== Schizosaccharomyces pombe erg5, C-22 sterol desaturase ERG5 ==

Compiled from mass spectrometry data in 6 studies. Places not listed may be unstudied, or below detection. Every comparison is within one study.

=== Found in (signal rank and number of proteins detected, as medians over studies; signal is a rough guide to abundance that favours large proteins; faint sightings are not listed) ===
- cultured cells: rank 350 of 1800 (4 studies, 310 to 430)

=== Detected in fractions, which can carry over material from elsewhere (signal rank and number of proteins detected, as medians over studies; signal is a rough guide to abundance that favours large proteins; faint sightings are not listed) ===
- cultured cells, culture medium: rank 830 of 2800 (1 study)

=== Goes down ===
- phosphate-free medium for 24 h vs before starvation — Schizosaccharomyces pombe whole-cell lysates — 1.7x